Title: E3 ubiquitin-protein ligase UPL3 (UPL3) in Arabidopsis thaliana

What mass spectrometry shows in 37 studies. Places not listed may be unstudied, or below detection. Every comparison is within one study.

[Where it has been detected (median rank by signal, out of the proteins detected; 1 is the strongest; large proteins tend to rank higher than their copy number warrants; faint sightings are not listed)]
* leaf  rank 1400 of 3800 (2 studies, 700 to 2100)
* seed  rank 2200 of 7800 (1 study)
* root  rank 2000 of 6600 (5 studies, 1500 to 5300)
* seedling  rank 2200 of 5000 (11 studies, middle half 1700 to 3000)
* leaf epidermis (Arabidopsis thaliana with Fusarium graminearum)  rank 1900 of 3600 (1 study)
* whole plant  rank 2800 of 5600 (4 studies, 2200 to 4700)
* cell suspension culture  rank 2600 of 4800 (1 study)
* shoot  rank 2500 of 4100 (4 studies, 1900 to 4200)
* mature pollen  rank 2400 of 3700 (1 study)

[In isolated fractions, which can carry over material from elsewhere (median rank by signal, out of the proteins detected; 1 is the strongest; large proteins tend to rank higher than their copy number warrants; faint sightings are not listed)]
* cultured cells, clathrin-coated vesicles  rank 660 of 3400 (1 study)
* inflorescence, nuclei-enriched extract  rank 940 of 3200 (1 study)
* root, plasma membrane  rank 1200 of 4800 (1 study)
* seed, polysomes  rank 1500 of 6400 (1 study)

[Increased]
* pNHP1 line vs wild type, in leaves of 28-day-old Arabidopsis thaliana plants: 2.2-fold (n=3)
* pNHP2 line vs wild type, in leaves of 28-day-old Arabidopsis thaliana plants: 2.3-fold (n=3)

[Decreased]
* Cvi-0 vs Col-0, imbibed seeds, monosomal fraction, in seeds of Arabidopsis thaliana accession Cvi-0 vs seeds of Arabidopsis thaliana accession Col-0: 2.7-fold (n=3)
* 72 h white light vs 0 h (etiolated), in whole seedlings of Arabidopsis thaliana Col-0 grown 3 days in the dark: 1.9-fold (n=3)
* carbon starvation vs control with carbon, in Arabidopsis thaliana Col-0 plants: quantified only in control (n=4)
* nitrogen starvation vs control with nitrogen, in Arabidopsis thaliana Col-0 plants: 1.6-fold (n=4)
* nitrogen starvation vs control with nitrogen, in atg5 knockout, in Arabidopsis thaliana plants: 1.5-fold (n=4)
* nitrogen starvation vs control with nitrogen, in atg7 knockout, in Arabidopsis thaliana plants: 2.9-fold (n=4)

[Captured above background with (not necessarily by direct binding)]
* TRB1-GFP pull-down vs EDS1-GFP background control, in anti-GFP pull-downs from nuclei-enriched extracts of leaves of transgenic Arabidopsis thaliana plants: 5.7-fold (n=3)
* TRB3-GFP pull-down vs EDS1-GFP background control, in anti-GFP pull-downs from nuclei-enriched extracts of leaves of transgenic Arabidopsis thaliana plants: 6.3-fold (n=3)
* 3HA-FBW2 pull-down vs Col-0 control, in anti-HA immunoprecipitates from Arabidopsis thaliana seedlings: quantified only in FBW2 bait (n=4)
* 3HA-FBW2 pull-down in ago1-27 mutant vs Col-0 control, in anti-HA immunoprecipitates from Arabidopsis thaliana seedlings: quantified only in FBW2 in ago1-27 (n=4)
* histone H2B-TurboID pull-down vs nuclear TurboID-YFP control, in biotin-labelled streptavidin pull-downs from transgenic Arabidopsis thaliana seedlings expressing nuclear TurboID-YFP: 5.2-fold (n=3)
* CHR4 pull-down vs YFP alone, in GFP-trap pull-downs from nuclei of Arabidopsis thaliana shoot tissue: 3-fold (n=3)

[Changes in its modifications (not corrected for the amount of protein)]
* K1553 ubiquitination (K-ε-GG) (Q6WWW4): dexamethasone (10 µM, 6 h, VND7 induction) vs mock, in VND7-VP16-GR line, in 10-day-old Arabidopsis thaliana seedlings: 1.8-fold higher (n=4)
* S80 phosphorylation (Q6WWW4): phosphite vs phosphate-starved, in Arabidopsis thaliana suspension cell cultures: 3.7-fold lower (n=3)